Danio rerio serpinc1, Antithrombin-III

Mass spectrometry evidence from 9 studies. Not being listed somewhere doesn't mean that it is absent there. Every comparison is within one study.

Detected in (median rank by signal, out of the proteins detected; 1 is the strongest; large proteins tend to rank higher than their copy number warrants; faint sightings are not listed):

• gastrointestinal tract — #83 of 1700 (1 study)
• atrium — #400 of 5300 (1 study)
• ventricle — #610 of 5000 (1 study)
• sperm — #660 of 4700 (1 study)
• liver — #950 of 5200 (1 study)
• heart — #560 of 1200 (1 study)
• eye — #930 of 2700 (1 study)
• larval trunk — #2200 of 5700 (1 study)
• embryo — #1800 of 3800 (1 study)

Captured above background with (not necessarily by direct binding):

• AHA-labeled (4 mM, 48 h) vs unlabeled control [BONCAT (DBCO-agarose click) pull-downs from whole zebrafish larvae]: 9.4x (n=3)